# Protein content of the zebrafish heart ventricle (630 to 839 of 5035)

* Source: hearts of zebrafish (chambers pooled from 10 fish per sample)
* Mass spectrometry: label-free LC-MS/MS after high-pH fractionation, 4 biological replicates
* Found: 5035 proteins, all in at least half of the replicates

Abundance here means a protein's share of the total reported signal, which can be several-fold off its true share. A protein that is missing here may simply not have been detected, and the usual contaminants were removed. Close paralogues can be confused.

rank	symbol	accession	description	abundance (%)
630	tns1b	ENSDARP00000023241	tensin 1	0.013
631	flot1b	ENSDARP00000094800	flotillin 1b	0.013
632	rtn3	ENSDARP00000108108	reticulon 3	0.013
633	rpl14	ENSDARP00000052528	ribosomal protein L14	0.013
634	ENSDARG00000089242	ENSDARP00000107323	TNF receptor-associated protein 1	0.013
635	ndufab1a	ENSDARP00000075780	NADH dehydrogenase (ubiquinone) 1, alpha/beta subcomplex, 1a	0.013
636	ENSDARG00000090938	ENSDARP00000109908	microtubule-associated protein 4	0.013
637	psmd3	ENSDARP00000025779	proteasome (prosome, macropain) 26S subunit, non-ATPase, 3	0.013
638	rpn1	ENSDARP00000076844	ribophorin I	0.013
639	ech1	ENSDARP00000019234	enoyl CoA hydratase 1, peroxisomal	0.013
640	gcdha	ENSDARP00000112983	glutaryl-Coenzyme A dehydrogenase	0.013
641	flot2a	Q98TZ8	Flotillin-2a	0.013
642	hprt1	ENSDARP00000111738	hypoxanthine phosphoribosyltransferase 1	0.013
643	rps8	P62247	Small ribosomal subunit protein eS8	0.013
644	acot13	ENSDARP00000117803	acyl-CoA thioesterase 13	0.013
645	rtn4ip1	ENSDARP00000040031	reticulon 4 interacting protein 1	0.013
646	vapb	ENSDARP00000094134	vesicle-associated membrane protein, associated protein B and C	0.013
647	pabpc4	ENSDARP00000076763	poly(A) binding protein, cytoplasmic 4 (inducible form)	0.013
648	cfl2	ENSDARP00000006783	cofilin 2 (muscle)	0.012
649	selenbp1	ENSDARP00000116604	selenium binding protein 1	0.012
650	apoba	ENSDARP00000062792	apolipoprotein Ba	0.012
651	grpel1	ENSDARP00000026495	GrpE-like 1, mitochondrial	0.012
652	ppifb	ENSDARP00000069254	peptidylprolyl isomerase Fb	0.012
653	hnrnpa1b	ENSDARP00000053266	heterogeneous nuclear ribonucleoprotein A1b	0.012
654	pdia6	ENSDARP00000027662	protein disulfide isomerase-related protein (provisional)	0.012
655	plg	ENSDARP00000045815	plasminogen	0.012
656	alad	ENSDARP00000069226	aminolevulinate dehydratase	0.012
657	cpne1	ENSDARP00000094289	copine I	0.012
658	akap12b	ENSDARP00000103304	A kinase (PRKA) anchor protein (gravin) 12b	0.012
659	cfh	ENSDARP00000118098	complement factor H	0.012
660	mtpn	ENSDARP00000072408	myotrophin	0.012
661	abcb10	ENSDARP00000082438	ATP-binding cassette, sub-family B (MDR/TAP), member 10	0.012
662	kars	ENSDARP00000064925	lysyl-tRNA synthetase	0.012
663	hint1	ENSDARP00000058694	histidine triad nucleotide binding protein 1	0.012
664	timm13	Q6DGJ3	Mitochondrial import inner membrane translocase subunit Tim13	0.012
665	fdxr	ENSDARP00000106579	ferredoxin reductase	0.012
666	myh11a	ENSDARP00000041141	myosin, heavy polypeptide 11, smooth muscle a	0.012
667	txn2	ENSDARP00000046994	thioredoxin 2	0.012
668	jupa	ENSDARP00000026915	junction plakoglobin a	0.012
669	psmc6	ENSDARP00000053833	proteasome (prosome, macropain) 26S subunit, ATPase, 6	0.012
670	pgd	ENSDARP00000007588	phosphogluconate hydrogenase	0.012
671	lgals3b	ENSDARP00000064596	lectin, galactoside-binding, soluble, 3 (galectin 3)-like	0.012
672	eif3a	Q6PCR7	Eukaryotic translation initiation factor 3 subunit A	0.012
673	cct7	ENSDARP00000003107	chaperonin containing TCP1, subunit 7 (eta)	0.012
674	akr7a3	ENSDARP00000003850	aldo-keto reductase family 7, member A3 (aflatoxin aldehyde reductase)	0.012
675	pcmt	ENSDARP00000119861	l-isoaspartyl protein carboxyl methyltransferase	0.012
676	ENSDARG00000091351	ENSDARP00000117370	2,3-cyclic nucleotide 3 phosphodiesterase	0.012
677	nudt19	ENSDARP00000101840	nudix (nucleoside diphosphate linked moiety X)-type motif 19	0.012
678	glyctk	ENSDARP00000124654	glycerate kinase	0.012
679	cfb	ENSDARP00000072059	complement factor B	0.011
680	esd	ENSDARP00000024121	esterase D/formylglutathione hydrolase	0.011
681	f2	ENSDARP00000052324	coagulation factor II (thrombin)	0.011
682	isoc2	A0JME6	Isochorismatase domain-containing protein 2	0.011
683	rab7	ENSDARP00000022120	RAB7, member RAS oncogene family	0.011
684	HPX	ENSDARP00000068111	hemopexin	0.011
685	cavin2a	ENSDARP00000030479	serum deprivation response a	0.011
686	ehd1b	ENSDARP00000020181	EH-domain containing 1b	0.011
687	dspa	ENSDARP00000031822	desmoplakin a	0.011
688	hnrpkl	ENSDARP00000116598	heterogeneous nuclear ribonucleoprotein K, like	0.011
689	pebp1	ENSDARP00000112865	phosphatidylethanolamine binding protein 1	0.011
690	ephx2	ENSDARP00000058889	epoxide hydrolase 2, cytoplasmic	0.011
691	dctn2	ENSDARP00000093918	dynactin 2 (p50)	0.011
692	cox4i1	ENSDARP00000007446	cytochrome c oxidase subunit IV isoform 1	0.011
693	apoa4b.2	ENSDARP00000114649	apolipoprotein A-IV	0.011
694	cbr1	ENSDARP00000053151	carbonyl reductase 1	0.011
695	hspb2	ENSDARP00000123948	heat shock protein, alpha-crystallin-related, b2	0.011
696	rpl27	Q7ZV82	Large ribosomal subunit protein eL27	0.011
697	snx1a	ENSDARP00000069669	sorting nexin 1a	0.011
698	fubp1	ENSDARP00000075883	far upstream element (FUSE) binding protein 1	0.011
699	vwa8	ENSDARP00000102255	von Willebrand factor A domain containing 8	0.011
700	pygma	ENSDARP00000072337	phosphorylase, glycogen (muscle) A	0.011
701	rps12	ENSDARP00000053541	ribosomal protein S12	0.011
702	rbpms2b	ENSDARP00000026087	RNA binding protein with multiple splicing 2b	0.011
703	fam162a	ENSDARP00000123357	family with sequence similarity 162, member A	0.011
704	ube2v1	ENSDARP00000067116	ubiquitin-conjugating enzyme E2 variant 1	0.011
705	fhod3a	ENSDARP00000087713	formin homology 2 domain containing 3	0.011
706	DHDH	ENSDARP00000115782	dihydrodiol dehydrogenase (dimeric)	0.011
707	serpina1l	ENSDARP00000127700	serine (or cysteine) proteinase inhibitor, clade A (alpha-1 antiproteinase, antitrypsin), member 1, like	0.011
708	huwe1	ENSDARP00000002767	HECT, UBA and WWE domain containing 1	0.011
709	impdh2	B0UXP9	Inosine-5'-monophosphate dehydrogenase 2	0.011
710	camk2b1	ENSDARP00000118904	calcium/calmodulin-dependent protein kinase (CaM kinase) II beta 1	0.011
711	psmb1	Q6DRF3	Proteasome subunit beta type-1	0.011
712	ENSDARG00000060675	ENSDARP00000080159	nidogen 1	0.011
713	me1	ENSDARP00000113885	malic enzyme 1, NADP(+)-dependent, cytosolic	0.011
714	ybx1	ENSDARP00000010482	Y box binding protein 1	0.011
715	apoeb	O42364	Apolipoprotein Eb	0.011
716	eprs	ENSDARP00000070224	glutamyl-prolyl-tRNA synthetase	0.01
717	sfpq	ENSDARP00000020522	splicing factor proline/glutamine rich (polypyrimidine tract binding protein associated)	0.01
718	psmd1	ENSDARP00000117676	proteasome (prosome, macropain) 26S subunit, non-ATPase, 1	0.01
719	ckmb	ENSDARP00000059365	creatine kinase, muscle b	0.01
720	ap1b1	ENSDARP00000122116	adaptor-related protein complex 1, beta 1 subunit	0.01
721	psmd11a	F6P3G4	26S proteasome non-ATPase regulatory subunit 11A	0.01
722	nccrp1	Q568V3	F-box only protein 50	0.01
723	rps13	ENSDARP00000052729	ribosomal protein S13	0.01
724	idh1	ENSDARP00000023774	isocitrate dehydrogenase 1 (NADP+), soluble	0.01
725	clip1a	ENSDARP00000099513	CAP-GLY domain containing linker protein 1a	0.01
726	ap2a1	ENSDARP00000128168	adaptor-related protein complex 2, alpha 1 subunit	0.01
727	glrx3	ENSDARP00000040389	glutaredoxin 3	0.01
728	zgc:163061	ENSDARP00000041384		0.01
729	rps15a	Q6Q420	Small ribosomal subunit protein uS8	0.01
730	lratb	ENSDARP00000106047		0.01
731	rpl26	ENSDARP00000057943	ribosomal protein L26	0.01
732	rps25	ENSDARP00000061273	ribosomal protein S25	0.01
733	cdc42bpb	ENSDARP00000049436	CDC42 binding protein kinase beta (DMPK-like)	0.01
734	ola1	Q7ZU42	Obg-like ATPase 1	0.01
735	pecr	ENSDARP00000072849	peroxisomal trans-2-enoyl-CoA reductase	0.01
736	rpl28	ENSDARP00000024189	ribosomal protein L28	0.01
737	cmpk	ENSDARP00000113335	cytidylate kinase	0.01
738	ykt6	ENSDARP00000121331	YKT6 v-SNARE homolog (S. cerevisiae)	0.01
739	rac1b	ENSDARP00000106208	ras-related C3 botulinum toxin substrate 1b (rho family, small GTP binding protein Rac1)	0.01
740	gpx4b	ENSDARP00000103087	glutathione peroxidase 4b	0.01
741	rps14	ENSDARP00000053207	ribosomal protein S14	0.0099
742	rhoaa	Q6NUX8	Rho-related GTP-binding protein RhoA-A	0.0099
743	ube2e1	ENSDARP00000122141	ribosomal protein L15	0.0099
744	ddx39ab	ENSDARP00000010925	DEAD (Asp-Glu-Ala-Asp) box polypeptide 39Ab	0.0098
745	slc25a20	ENSDARP00000059139	solute carrier family 25 (carnitine/acylcarnitine translocase), member 20	0.0098
746	LOC559212	ENSDARP00000125495	glucan (1,4-alpha-), branching enzyme 1	0.0097
747	rpl13a	ENSDARP00000108949	ribosomal protein L13a	0.0097
748	si:ch211-212c13.8	ENSDARP00000061057	alpha-2-macroglobulin-like 1	0.0097
749	ppa1b	ENSDARP00000040408	pyrophosphatase (inorganic) 1b	0.0096
750	rpl19	Q6P5L3	Large ribosomal subunit protein eL19	0.0096
751	rsu1	ENSDARP00000106400	Ras suppressor protein 1	0.0096
752	hnrpdl	ENSDARP00000005968	heterogeneous nuclear ribonucleoprotein D-like	0.0096
753	psmd13	ENSDARP00000095348	proteasome (prosome, macropain) 26S subunit, non-ATPase, 13	0.0096
754	COX5B	ENSDARP00000016376	cytochrome c oxidase subunit Vb	0.0096
755	chchd3a	ENSDARP00000105322	coiled-coil-helix-coiled-coil-helix domain containing 3	0.0096
756	elavl1	ENSDARP00000120506	ELAV (embryonic lethal, abnormal vision, Drosophila)-like 1 (Hu antigen R)	0.0095
757	pvalb2	Q9I8V0	Parvalbumin-2	0.0095
758	myh14	ENSDARP00000047408	myosin, heavy chain 14, non-muscle	0.0094
759	mecr	Q6GQN8	Enoyl-[acyl-carrier-protein] reductase, mitochondrial	0.0094
760	ppp1r13l	ENSDARP00000011892	protein phosphatase 1, regulatory (inhibitor) subunit 13 like	0.0094
761	clpp	ENSDARP00000116965	ClpP caseinolytic peptidase, ATP-dependent, proteolytic subunit homolog (E. coli)	0.0094
762	spryd4	ENSDARP00000037635	SPRY domain containing 4	0.0094
763	prx	ENSDARP00000059038	periaxin	0.0094
764	serbp1a	ENSDARP00000115589	SERPINE1 mRNA binding protein 1a	0.0094
765	pafah1b1b	ENSDARP00000039257	platelet-activating factor acetylhydrolase, isoform Ib, alpha subunit b	0.0093
766	slc25a10	ENSDARP00000039036	Uncharacterized protein	0.0093
767	crip1	ENSDARP00000112846	cysteine-rich protein 1	0.0093
768	abhd10b	ENSDARP00000101853	abhydrolase domain containing 10b	0.0093
769	FBXO2	ENSDARP00000093927	F-box protein 2	0.0093
770	tjp1a	ENSDARP00000099537	tight junction protein 1a	0.0093
771	marcksl1b	Q6NWH2	MARCKS-related protein 1-B	0.0093
772	pkp3b	ENSDARP00000101802	plakophilin 3	0.0093
773	rpl17	ENSDARP00000119756	chromosome 18 open reading frame 32	0.0092
774	rps28	Q6PBK3	Small ribosomal subunit protein eS28	0.0092
775	bco2a	ENSDARP00000113898	beta-carotene oxygenase 2a	0.0092
776	ENSDARG00000091927	ENSDARP00000059450	coiled-coil domain containing 141	0.0092
777	serhl	A2BGU9	Serine hydrolase-like protein	0.0092
778	ahsg2	ENSDARP00000091498	alpha-2-HS-glycoprotein	0.0092
779	hmgb2b	ENSDARP00000058363	high-mobility group box 2b	0.0091
780	ppp1r7	Q32PL1	Protein phosphatase 1 regulatory subunit 7	0.0091
781	lum	ENSDARP00000119600	lumican	0.0091
782	chchd10	ENSDARP00000005265	coiled-coil-helix-coiled-coil-helix domain containing 10	0.0091
783	si:dkey-51e6.1	ENSDARP00000061755	si:dkey-51e6.1	0.0091
784	gars	ENSDARP00000076519	glycyl-tRNA synthetase	0.0091
785	acot7	ENSDARP00000118830	acyl-CoA thioesterase 7	0.009
786	rpl21	ENSDARP00000016158	ribosomal protein L21	0.009
787	si:dkey-164f24.2	ENSDARP00000110777		0.009
788	cryz	ENSDARP00000118753	crystallin, zeta (quinone reductase)	0.009
789	ENSDARG00000091397	ENSDARP00000103595	ATP synthase, H+ transporting, mitochondrial Fo complex, subunit F6	0.0089
790	cap2	ENSDARP00000067534	CAP, adenylate cyclase-associated protein, 2 (yeast)	0.0089
791	nt5c3a	ENSDARP00000124389	5-nucleotidase, cytosolic IIIA	0.0089
792	pa2g4b	ENSDARP00000016160	proliferation-associated 2G4, b	0.0088
793	sri	ENSDARP00000075918	sorcin	0.0088
794	crp3	ENSDARP00000056381	C-reactive protein 3	0.0088
795	dpysl3	ENSDARP00000108688	dihydropyrimidinase-like 3	0.0088
796	sugp1	ENSDARP00000099260	SURP and G patch domain containing 1	0.0088
797	psmd12	ENSDARP00000106592	proteasome (prosome, macropain) 26S subunit, non-ATPase, 12	0.0088
798	psma4	ENSDARP00000067511	proteasome (prosome, macropain) subunit, alpha type, 4	0.0087
799	sars1	Q6DRC0	Serine--tRNA ligase, cytoplasmic	0.0087
800	mix23	Q6PBK1	Protein MIX23	0.0087
801	parvb	ENSDARP00000012119	parvin, beta	0.0087
802	ITIH4	ENSDARP00000037689	inter-alpha-trypsin inhibitor heavy chain family, member 4	0.0087
803	postna	ENSDARP00000018627	periostin, osteoblast specific factor a	0.0086
804	alcama	ENSDARP00000090957	activated leukocyte cell adhesion molecule a	0.0086
805	shbg	ENSDARP00000020485	sex hormone binding globulin	0.0086
806	mpi	ENSDARP00000124229	mannose phosphate isomerase	0.0086
807	cct2	ENSDARP00000056582	chaperonin containing TCP1, subunit 2 (beta)	0.0086
808	ywhae2	ENSDARP00000019829	tyrosine 3-monooxygenase/tryptophan 5-monooxygenase activation protein, epsilon polypeptide 2	0.0086
809	arf2a	ENSDARP00000015805	ADP-ribosylation factor 2	0.0086
810	col6a3	ENSDARP00000123601	collagen, type VI, alpha 3	0.0085
811	alpl	ENSDARP00000117214	alkaline phosphatase, liver/bone/kidney	0.0085
812	psmd2	ENSDARP00000107004	proteasome (prosome, macropain) 26S subunit, non-ATPase, 2	0.0085
813	rock2a	ENSDARP00000122621	rho-associated, coiled-coil containing protein kinase 2a	0.0085
814	prkar2aa	ENSDARP00000048675	protein kinase, cAMP-dependent, regulatory, type II, alpha A	0.0085
815	g3bp1	ENSDARP00000121211	GTPase activating protein (SH3 domain) binding protein 1	0.0085
816	prkacb	ENSDARP00000105368	protein kinase, cAMP-dependent, catalytic, beta b	0.0084
817	rpl22	ENSDARP00000111487	ribosomal protein L22	0.0084
818	pcyt2	ENSDARP00000063134	phosphate cytidylyltransferase 2, ethanolamine	0.0084
819	zgc:77086	ENSDARP00000023877		0.0084
820	kpnb1	ENSDARP00000124587	karyopherin (importin) beta 1	0.0084
821	snd1	ENSDARP00000040404	staphylococcal nuclease domain containing 1	0.0084
822	zgc:86709	ENSDARP00000075110		0.0083
823	kif5bb	ENSDARP00000079237	kinesin family member 5B, b	0.0083
824	pdp1	ENSDARP00000101519	pyruvate dehyrogenase phosphatase catalytic subunit 1	0.0083
825	itln3	ENSDARP00000014852	intelectin 3	0.0083
826	mylk3	ENSDARP00000102547	myosin light chain kinase 3	0.0082
827	mllt4a	ENSDARP00000127130	myeloid/lymphoid or mixed-lineage leukemia (trithorax homolog, Drosophila)	0.0082
828	myo1cb	ENSDARP00000126580	myosin IC	0.0082
829	prune	ENSDARP00000097509	prune homolog (Drosophila)	0.0082
830	tpp2	ENSDARP00000126605	tripeptidyl peptidase II	0.0082
831	usp7	ENSDARP00000002502	ubiquitin specific peptidase 7 (herpes virus-associated)	0.0082
832	ahsg1	ENSDARP00000037025	alpha-2-HS-glycoprotein	0.0082
833	hnrnpa0l	ENSDARP00000052510	heterogeneous nuclear ribonucleoprotein A0, like	0.0082
834	canx	ENSDARP00000083454	calnexin	0.0081
835	purba	ENSDARP00000101062	purine-rich element binding protein Ba	0.0081
836	pls3	Q6DG81	Plastin-3	0.0081
837	actr1	ENSDARP00000015781	ARP1 actin-related protein 1, centractin (yeast)	0.0081
838	rab1ba	ENSDARP00000055809	zRAB1B, member RAS oncogene family a	0.0081
839	mybphb	ENSDARP00000110377	myosin binding protein Hb	0.0081